dapC Succinyldiaminopimelate transaminase, Pseudomonas aeruginosa

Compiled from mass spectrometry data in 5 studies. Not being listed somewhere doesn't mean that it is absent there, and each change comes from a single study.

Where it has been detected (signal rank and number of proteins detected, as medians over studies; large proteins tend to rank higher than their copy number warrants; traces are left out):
pellicle biofilm | rank 650 of 1800 (1 study)
cultured cells | rank 1400 of 2700 (5 studies, 350 to 1600)

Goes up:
Pseudomonas aeruginosa UCBPP-PA14 cells in MOPS minimal medium | nutrient-replete growth vs 48 h nitrogen starvation | 2.1-fold (n=4)